## PE P-16:0_22:3

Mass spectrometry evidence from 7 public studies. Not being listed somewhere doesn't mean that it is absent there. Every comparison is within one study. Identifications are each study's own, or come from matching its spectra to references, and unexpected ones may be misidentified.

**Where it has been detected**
* right ventricle (Ovis aries)	2 studies
* HEK293 cells (Homo sapiens)	1 study
* aortic valve (Homo sapiens)	1 study
* U2OS cells (Homo sapiens)	1 study
* MIA PaCa-2 cells (Homo sapiens)	1 study
* testis (Mus musculus)	1 study
* embryonic fibroblasts (Mus musculus)	1 study

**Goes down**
* Fads2 knockout vs wild type [testis of 8-10 week old male C57BL/6J mice]: 2.7x (n=3)